Title: Hypsibius exemplaris BV898_09753 Late embryogenesis abundant protein D-29-like [A0A1W0WLN8]

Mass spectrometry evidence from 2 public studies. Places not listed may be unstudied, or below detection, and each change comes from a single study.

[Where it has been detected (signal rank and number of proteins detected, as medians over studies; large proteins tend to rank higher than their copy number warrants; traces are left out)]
* whole organism [#1100 of 2700 (1 study)]
* whole body [#980 of 2000 (1 study)]

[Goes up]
* whole adult Hypsibius exemplaris tardigrades | 500 Gy gamma irradiation with 18 h recovery vs untreated | 2.9x (n=3)